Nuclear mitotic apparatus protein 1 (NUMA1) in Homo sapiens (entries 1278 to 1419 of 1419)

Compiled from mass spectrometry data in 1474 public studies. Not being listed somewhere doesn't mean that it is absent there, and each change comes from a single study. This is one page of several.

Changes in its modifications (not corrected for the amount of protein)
  S1862 phosphorylation (Q14980): HBSS starvation (1 h) vs fed DMEM [human A549 cells]: 2× lower (n=6)
  S1862 phosphorylation (Q14980): 30 min anti-IgM stimulation vs unstimulated, both with DMSO solvent [human BL-2 Burkitt lymphoma cells]: 1.9× lower (n=2)
  S1862 phosphorylation (Q14980): vvDD-IL2 vaccinia virus infection vs mock [human PANC-1 pancreatic carcinoma cells]: 1.8× lower (n=4)
  S1862 phosphorylation (Q14980): USP7 inhibitor (2 h) vs untreated [human retinal pigment epithelial cells]: 1.4× higher (n=3)
  S1862 phosphorylation (Q14980): USP7 inhibitor (4 h) vs untreated [human retinal pigment epithelial cells]: 1.7× higher (n=2)
  S1862 phosphorylation (Q14980): ionizing irradiation vs untreated, RNA-Bee lysis [human U2OS osteosarcoma cells]: 3.4× lower (n=3)
  S1887 phosphorylation (Q14980): 10% serum (10 min) vs untreated [human cardiac myocytes (HCM) in culture]: 8.1× higher (n=4)
  S1887 phosphorylation (Q14980): 10% serum (10 min) vs untreated [human ML-1 cells]: 6.9× higher (n=4)
  S1887 phosphorylation (Q14980): cisplatin for 24 h vs untreated, V5 control cells [human OVCAR5 ovarian cancer cells]: 1.6× higher (n=4)
  S1887 phosphorylation (Q14980): cisplatin for 24 h vs untreated, V5-CT45 cells [human OVCAR5 ovarian cancer cells]: 2.2× higher (n=4)
  S1887 phosphorylation (Q14980): okadaic acid vs untreated [human retinal pigment epithelial cells]: 1.8× higher (n=3)
  S1945 phosphorylation (Q14980): 10% serum (10 min) vs untreated [human DLD-1 cells]: 3.3× higher (n=4)
  S1945 phosphorylation (Q14980): 10% serum (10 min) vs untreated [human ML-1 cells]: 21× higher (n=4)
  S1953 phosphorylation (A0A087WY61): DYRK1A(WT)-SFB overexpression vs parental [human RPE-1 retinal pigment epithelial cells]: 2.5× lower (n=4)
  S1953 phosphorylation (A0A087WY61): kinase-dead DYRK1A(K188R)-SFB vs wild-type DYRK1A-SFB overexpression [human RPE-1 retinal pigment epithelial cells]: 2.8× higher (n=4)
  S1969 phosphorylation (Q14980): 10% serum (10 min) vs untreated [human BT-474 cells]: 1.9× higher (n=4)
  S1969 phosphorylation (Q14980): 10% serum (10 min) vs untreated [human cardiac myocytes (HCM) in culture]: 7.2× higher (n=4)
  S1969 phosphorylation (Q14980): 10% serum (10 min) vs untreated [human DLD-1 cells]: 3.9× higher (n=4)
  S1969 phosphorylation (Q14980): 10% serum (10 min) vs untreated [human HaCaT cells]: 4× higher (n=4)
  S1969 phosphorylation (Q14980): Salmonella infection (30 min) vs uninfected [human HCT116 cells]: 3.2× higher (n=3)
  S1969 phosphorylation (Q14980): Salmonella infection (2 h) vs uninfected [human HCT116 cells]: 1.7× higher (n=3)
  S1969 phosphorylation (Q14980): Salmonella infection for 2 h vs 30 min [human HCT116 cells]: 1.8× lower (n=3)
  S1969 phosphorylation (Q14980): glucagon vs vehicle [human hepatocellular carcinoma cells, phosphopeptide-enriched]: 13× higher (n=4)
  S1969 phosphorylation (Q14980): 10% serum (10 min) vs untreated [human MIA PaCa-2 cells]: 2.9× higher (n=4)
  S1969 phosphorylation (Q14980): 10% serum (10 min) vs untreated [human ML-1 cells]: 2.7× higher (n=4)
  S1969 phosphorylation (Q14980): 2 µM rosiglitazone vs solvent control [differentiated human SGBS adipocytes at day 12]: quantified only in rosiglitazone (n=4)
  S1969 phosphorylation (Q14980): SCF (8 min) vs untreated [human skin-derived mast cells cultured from skin]: 2.4× higher (n=3)
  S1969 phosphorylation (Q14980): SCF (30 min) vs untreated [human skin-derived mast cells cultured from skin]: 2.5× higher (n=3)
  S1969 phosphorylation (Q14980): SCF (8 min) vs untreated [human skin-derived mast cells cultured from foreskin tissue]: 2.4× higher (n=3)
  S1969 phosphorylation (Q14980): SCF (30 min) vs untreated [human skin-derived mast cells cultured from foreskin tissue]: 2.5× higher (n=3)
  S1991 phosphorylation (Q14980): 30 min anti-IgM stimulation vs unstimulated, both with DMSO solvent [human BL-2 Burkitt lymphoma cells]: 2.3× lower (n=2)
  S1991 phosphorylation (Q14980): glucagon vs vehicle [human hepatocellular carcinoma cells, phosphopeptide-enriched]: 5.7× higher (n=4)
  S1991 phosphorylation (Q14980): cisplatin for 24 h vs untreated, V5 control cells [human OVCAR5 ovarian cancer cells]: 2.8× higher (n=4)
  S1991 phosphorylation (Q14980): cisplatin for 24 h vs untreated, V5-CT45 cells [human OVCAR5 ovarian cancer cells]: 2.5× higher (n=4)
  S1991 phosphorylation (Q14980): okadaic acid vs untreated [human retinal pigment epithelial cells]: 2.5× higher (n=3)
  S1991 phosphorylation (Q14980): 8 days vs 0 min of differentiation [human pluripotent stem cells differentiating into cerebral organoids]: 1.4× lower (n=4)
  S1991 phosphorylation (Q14980): LB-100 (4 µM, 12 h) vs untreated [human SW-480 colorectal adenocarcinoma cells]: 5.7× higher (n=4)
  S2003 phosphorylation (Q14980): 10% serum (10 min) vs untreated [human cardiac myocytes (HCM) in culture]: 40× higher (n=4)
  S2003 phosphorylation (Q14980): LB-100 (4 µM, 12 h) vs untreated [human SW-480 colorectal adenocarcinoma cells]: 8.4× higher (n=4)
  S2010 phosphorylation (A0A087WY61): DYRK1A(WT)-SFB overexpression vs parental [human RPE-1 retinal pigment epithelial cells]: 2.9× lower (n=4)
  S2010 phosphorylation (A0A087WY61): kinase-dead DYRK1A(K188R)-SFB vs wild-type DYRK1A-SFB overexpression [human RPE-1 retinal pigment epithelial cells]: 3.2× higher (n=4)
  S2026 phosphorylation (Q14980): 30 min anti-IgM stimulation vs unstimulated, both with DMSO solvent [human BL-2 Burkitt lymphoma cells]: 3.9× higher (n=2)
  S2026 phosphorylation (Q14980): vvDD-IL2 vaccinia virus infection vs mock [human PANC-1 pancreatic carcinoma cells]: 2.8× higher (n=4)
  S2026 phosphorylation (Q14980): USP7 inhibitor (2 h) vs untreated [human retinal pigment epithelial cells]: 2.3× higher (n=3)
  S2026 phosphorylation (Q14980): USP7 inhibitor (4 h) vs untreated [human retinal pigment epithelial cells]: 2.2× higher (n=2)
  S2026 phosphorylation (Q14980): okadaic acid vs untreated [human retinal pigment epithelial cells]: 7.6× higher (n=3)
  S2031 phosphorylation (A0A087WY61): DYRK1A(WT)-SFB overexpression vs parental [human RPE-1 retinal pigment epithelial cells]: 1.8× lower (n=4)
  S2031 phosphorylation (A0A087WY61): kinase-dead DYRK1A(K188R)-SFB vs wild-type DYRK1A-SFB overexpression [human RPE-1 retinal pigment epithelial cells]: 2.7× higher (n=4)
  S2035 phosphorylation (A0A087WY61): DYRK1A(WT)-SFB overexpression vs parental [human RPE-1 retinal pigment epithelial cells]: 1.9× lower (n=4)
  S2035 phosphorylation (A0A087WY61): kinase-dead DYRK1A(K188R)-SFB vs wild-type DYRK1A-SFB overexpression [human RPE-1 retinal pigment epithelial cells]: 2.4× higher (n=4)
  S2047 phosphorylation (Q14980): rapamycin vs DMSO, both with anti-IgM [human BL-2 Burkitt lymphoma cells]: 2.1× higher (n=2)
  S2047 phosphorylation (Q14980): 10% serum (10 min) vs untreated [human BT-474 cells]: 2.7× higher (n=4)
  S2047 phosphorylation (Q14980): 10% serum (10 min) vs untreated [human cardiac myocytes (HCM) in culture]: 7.1× higher (n=4)
  S2047 phosphorylation (Q14980): prostaglandin E2 vs untreated [human primary CD8+ T cells]: 7× higher (n=5)
  S2047 phosphorylation (Q14980): bFGF (50 ng/ml, 5 min) vs PBS, both with DMSO pretreatment [human D425 medulloblastoma cells]: 1.6× higher (n=3)
  S2047 phosphorylation (Q14980): 10% serum (10 min) vs untreated [human DLD-1 cells]: 5.2× higher (n=4)
  S2047 phosphorylation (Q14980): 10% serum (10 min) vs untreated [human HaCaT cells]: 8.7× higher (n=4)
  S2047 phosphorylation (Q14980): Salmonella infection (30 min) vs uninfected [human HCT116 cells]: 3.4× higher (n=3)
  S2047 phosphorylation (Q14980): Salmonella infection (2 h) vs uninfected [human HCT116 cells]: 3.6× higher (n=3)
  S2047 phosphorylation (Q14980): glucagon vs vehicle [human hepatocellular carcinoma cells, phosphopeptide-enriched]: 28× higher (n=4)
  S2047 phosphorylation (Q14980): 10% serum (10 min) vs untreated [human MIA PaCa-2 cells]: 3.3× higher (n=4)
  S2047 phosphorylation (Q14980): 10% serum (10 min) vs untreated [human ML-1 cells]: 3.1× higher (n=4)
  S2047 phosphorylation (Q14980): vvDD-IL2 vaccinia virus infection vs mock [human PANC-1 pancreatic carcinoma cells]: 1.8× lower (n=4)
  S2047 phosphorylation (Q14980): DYRK1B-SFB overexpression (doxycycline, 36 h) vs DYRK1B control line [human RPE1 epithelial cells]: 1.5× higher (n=2)
  S2062 phosphorylation (Q14980): activation for 18 h vs unstimulated [human Jurkat T cells]: 1.7× lower (n=3)
  S2062 phosphorylation (Q14980): USP7 inhibitor (4 h) vs untreated [human retinal pigment epithelial cells]: 1.9× higher (n=2)
  S2062 phosphorylation (Q14980): okadaic acid vs untreated [human retinal pigment epithelial cells]: 4.2× higher (n=3)
  S271 phosphorylation (Q14980): 30 min anti-IgM stimulation vs unstimulated, both with DMSO solvent [human BL-2 Burkitt lymphoma cells]: 3.4× higher (n=2)
  S271 phosphorylation (Q14980): activation for 15 min vs unstimulated [human Jurkat T cells]: 2.9× higher (n=3)
  S271 phosphorylation (Q14980): activation for 6 h vs unstimulated [human Jurkat T cells]: 3.4× higher (n=3)
  S271 phosphorylation (Q14980): activation for 18 h vs unstimulated [human Jurkat T cells]: 2.3× higher (n=3)
  S271 phosphorylation (Q14980): cisplatin for 24 h vs untreated, V5-CT45 cells [human OVCAR5 ovarian cancer cells]: 1.8× lower (n=4)
  S271 phosphorylation (Q14980): copanlisib (24 h) vs vehicle control (24 h) [human pancreatic ductal adenocarcinoma cells]: 1.9× higher (n=3)
  S271 phosphorylation (Q14980): USP7 inhibitor (2 h) vs untreated [human retinal pigment epithelial cells]: 2× higher (n=3)
  S271 phosphorylation (Q14980): USP7 inhibitor (4 h) vs untreated [human retinal pigment epithelial cells]: 2.2× higher (n=2)
  S271 phosphorylation (Q14980): okadaic acid vs untreated [human retinal pigment epithelial cells]: 1.9× higher (n=3)
  S271 phosphorylation (Q14980): SCF (8 min) vs untreated [human skin-derived mast cells cultured from skin]: 1.7× higher (n=3)
  S271 phosphorylation (Q14980): SCF (30 min) vs untreated [human skin-derived mast cells cultured from skin]: 3.2× higher (n=3)
  S271 phosphorylation (Q14980): SCF (8 min) vs untreated [human skin-derived mast cells cultured from foreskin tissue]: 1.7× higher (n=3)
  S271 phosphorylation (Q14980): SCF (30 min) vs untreated [human skin-derived mast cells cultured from foreskin tissue]: 3.2× higher (n=3)
  S271 phosphorylation (Q14980): 4 days vs 0 min of differentiation [human pluripotent stem cells differentiating into cerebral organoids]: 1.6× higher (n=4)
  S271 phosphorylation (Q14980): 8 days vs 0 min of differentiation [human pluripotent stem cells differentiating into cerebral organoids]: 1.4× higher (n=4)
  S367 phosphorylation (Q14980): trametinib (1 µM, 2 h) vs DMSO [human WM239a melanoma cells stably expressing BRAF V600E]: 67× lower (n=4)
  S395 phosphorylation (Q14980): orthochromatic stage vs polychromatophilic stage [FACS-sorted erythroid cells from in vitro differentiation of human CD34+ hematopoietic stem and progenitor cells]: 8.1× higher (n=4)
  S395 phosphorylation (Q14980): MRTX1257 (24 h) vs DMSO [human NCI-H358 lung cancer cells]: 1.5× higher (n=4)
  S395 phosphorylation (A0A087WY61): lapatinib (24 h) vs DMSO [human OE19 oesophageal adenocarcinoma cells]: 2.9× higher (n=3)
  S395 phosphorylation (Q14980): vvDD-IL2 vaccinia virus infection vs mock [human PANC-1 pancreatic carcinoma cells]: 3× higher (n=4)
  S395 phosphorylation (Q14980): copanlisib plus subasumstat (24 h) vs vehicle control (24 h) [human pancreatic ductal adenocarcinoma cells]: 2.4× higher (n=3)
  S395 phosphorylation (Q14980): 4 days vs 0 min of differentiation [human pluripotent stem cells differentiating into cerebral organoids]: 1.5× higher (n=4)
  S395 phosphorylation (Q14980): TNF (3 h) vs DMSO vehicle [human U937 cells (control clones)]: 3× higher (n=7)
  S820 phosphorylation (Q14980): copanlisib plus subasumstat (24 h) vs vehicle control (24 h) [human pancreatic ductal adenocarcinoma cells]: 2.9× higher (n=3)
  S934 phosphorylation (Q14980): vvDD-IL2 vaccinia virus infection vs mock [human PANC-1 pancreatic carcinoma cells]: 1.6× higher (n=4)
  T1776 phosphorylation (Q14980): vvDD-IL2 vaccinia virus infection vs mock [human PANC-1 pancreatic carcinoma cells]: 1.8× lower (n=4)
  T1811 phosphorylation (Q14980): 10% serum (10 min) vs untreated [human cardiac myocytes (HCM) in culture]: 5.7× higher (n=4)
  T1811 phosphorylation (Q14980): 10% serum (10 min) vs untreated [human ML-1 cells]: 2.6× higher (n=4)
  T1812 phosphorylation (Q14980): SCF (8 min) vs untreated [human skin-derived mast cells cultured from skin]: quantified only in SCF 8 min (n=3)
  T1984 phosphorylation (A0A087WY61): DYRK1A(WT)-SFB overexpression vs parental [human RPE-1 retinal pigment epithelial cells]: 3.3× lower (n=4)
  T1984 phosphorylation (A0A087WY61): kinase-dead DYRK1A(K188R)-SFB vs wild-type DYRK1A-SFB overexpression [human RPE-1 retinal pigment epithelial cells]: 2.6× higher (n=4)
  T2000 phosphorylation (Q14980): hypoxia and glucose deprivation vs normoxia and glucose-replete [human 5637 bladder cancer cells]: 3.8× lower (n=3)
  T2000 phosphorylation (Q14980): 30 min anti-IgM stimulation vs unstimulated, both with DMSO solvent [human BL-2 Burkitt lymphoma cells]: 2.3× lower (n=2)
  T2000 phosphorylation (Q14980): 10% serum (10 min) vs untreated [human cardiac myocytes (HCM) in culture]: 2.5× higher (n=4)
  T2000 phosphorylation (Q14980): MRTX1257 (24 h) vs DMSO [human NCI-H358 lung cancer cells]: 1.6× lower (n=4)
  T2000 phosphorylation (Q14980): Salmonella infection (2 h) vs uninfected [human HCT116 cells]: 1.7× lower (n=3)
  T2000 phosphorylation (Q14980): cardiac progenitor cell EVs (30 min) vs PBS [human HMEC-1 microvascular endothelial cells]: 1.7× higher (n=3)
  T2000 phosphorylation (Q14980): calcium ionophore-derived EVs (30 min) vs PBS [human HMEC-1 microvascular endothelial cells]: 2.7× lower (n=3)
  T2000 phosphorylation (Q14980): MRTX1257 (24 h) vs DMSO [human MIA PaCa-2 pancreatic cancer cells]: 1.7× lower (n=4)
  T2000 phosphorylation (Q14980): 18 nM carfilzomib (24 h) vs DMSO [human MM.1S multiple myeloma cells]: 6× lower (n=3)
  T2000 phosphorylation (Q14980): vvDD-IL2 vaccinia virus infection vs mock [human PANC-1 pancreatic carcinoma cells]: 1.4× lower (n=4)
  T2000 phosphorylation (Q14980): okadaic acid vs untreated [human retinal pigment epithelial cells]: 1.5× higher (n=3)
  T2000 phosphorylation (Q14980): DYRK1B-SFB overexpression (doxycycline, 36 h) vs DYRK1B control line [human RPE1 epithelial cells]: 3.2× lower (n=2)
  T2000 phosphorylation (Q14980): SCF (8 min) vs untreated [human skin-derived mast cells cultured from skin]: 2× higher (n=3)
  T2000 phosphorylation (Q14980): SCF (30 min) vs untreated [human skin-derived mast cells cultured from skin]: 1.8× higher (n=3)
  T2000 phosphorylation (Q14980): SCF (8 min) vs untreated [human skin-derived mast cells cultured from foreskin tissue]: 2× higher (n=3)
  T2000 phosphorylation (Q14980): SCF (30 min) vs untreated [human skin-derived mast cells cultured from foreskin tissue]: 1.8× higher (n=3)
  T2000 phosphorylation (Q14980): 8 days vs 0 min of differentiation [human pluripotent stem cells differentiating into cerebral organoids]: 1.3× lower (n=4)
  T2000 phosphorylation (Q14980): hypoxia and glucose deprivation vs normoxia and glucose-replete [human T24 bladder cancer cells]: 2.3× lower (n=3)
  T2015 phosphorylation (Q14980): 30 min anti-IgM stimulation vs unstimulated, both with DMSO solvent [human BL-2 Burkitt lymphoma cells]: 1.5× lower (n=2)
  T2015 phosphorylation (Q14980): LB-100 (4 µM, 12 h) vs untreated [human SW-480 colorectal adenocarcinoma cells]: 1.7× higher (n=4)
  T2039 phosphorylation (A0A087WY61): DYRK1A(WT)-SFB overexpression vs parental [human RPE-1 retinal pigment epithelial cells]: 5.9× lower (n=4)
  T2039 phosphorylation (A0A087WY61): kinase-dead DYRK1A(K188R)-SFB vs wild-type DYRK1A-SFB overexpression [human RPE-1 retinal pigment epithelial cells]: 3.7× higher (n=4)
  T2055 phosphorylation (Q14980): 30 min anti-IgM stimulation vs unstimulated, both with DMSO solvent [human BL-2 Burkitt lymphoma cells]: 1.4× lower (n=2)
  T2055 phosphorylation (Q14980): 10% serum (10 min) vs untreated [human cardiac myocytes (HCM) in culture]: 9.7× lower (n=4)
  T2055 phosphorylation (Q14980): 10% serum (10 min) vs untreated [human DLD-1 cells]: 1.7× lower (n=4)
  T2055 phosphorylation (Q14980): MRTX1257 (24 h) vs DMSO [human NCI-H358 lung cancer cells]: 1.9× lower (n=4)
  T2055 phosphorylation (Q14980): 10% serum (10 min) vs untreated [human HaCaT cells]: 1.6× lower (n=4)
  T2055 phosphorylation (Q14980): Salmonella infection (30 min) vs uninfected [human HCT116 cells]: 2.1× lower (n=3)
  T2055 phosphorylation (Q14980): Salmonella infection (2 h) vs uninfected [human HCT116 cells]: 2.1× lower (n=3)
  T2055 phosphorylation (Q14980): MRTX1257 (24 h) vs DMSO [human MIA PaCa-2 pancreatic cancer cells]: 1.4× lower (n=4)
  T2055 phosphorylation (Q14980): 10% serum (10 min) vs untreated [human ML-1 cells]: 1.6× lower (n=4)
  T2055 phosphorylation (Q14980): vvDD-IL2 vaccinia virus infection vs mock [human PANC-1 pancreatic carcinoma cells]: 1.8× lower (n=4)
  T2055 phosphorylation (Q14980): copanlisib (24 h) vs vehicle control (24 h) [human pancreatic ductal adenocarcinoma cells]: 3.1× lower (n=3)
  T2055 phosphorylation (Q14980): DYRK1B-SFB overexpression (doxycycline, 36 h) vs DYRK1B control line [human RPE1 epithelial cells]: 1.5× lower (n=2)
  T2055 phosphorylation (Q14980): 4 days vs 0 min of differentiation [human pluripotent stem cells differentiating into cerebral organoids]: 1.5× lower (n=4)
  T2055 phosphorylation (Q14980): 8 days vs 0 min of differentiation [human pluripotent stem cells differentiating into cerebral organoids]: 1.7× lower (n=4)
  T2106 phosphorylation (Q14980): Salmonella infection (30 min) vs uninfected [human HCT116 cells]: 2.6× lower (n=3)
  T2106 phosphorylation (Q14980): Salmonella infection (2 h) vs uninfected [human HCT116 cells]: 2.6× lower (n=3)
  T2106 phosphorylation (Q14980): USP7 inhibitor (4 h) vs untreated [human retinal pigment epithelial cells]: 1.6× higher (n=2)
  Y1774 tyrosine phosphorylation (Q14980): CSK inhibitor (15 min) vs DMSO [human DOHH2 B-cell lymphoma cells]: 3× lower (n=3)
  Y1774 tyrosine phosphorylation (Q14980): CSK inhibitor (120 min) vs DMSO [human DOHH2 B-cell lymphoma cells]: 6.4× lower (n=3)
  Y1774 phosphorylation (Q14980): regorafenib, selumetinib, vemurafenib and GDC-0994 combination vs vehicle [human SW620 colorectal carcinoma cells]: 5.6× higher (n=2)
  Y1836 tyrosine phosphorylation (Q14980): CSK inhibitor (15 min) vs DMSO [human DOHH2 B-cell lymphoma cells]: 1.9× lower (n=3)
  Y1836 tyrosine phosphorylation (Q14980): CSK inhibitor (120 min) vs DMSO [human DOHH2 B-cell lymphoma cells]: 4× lower (n=3)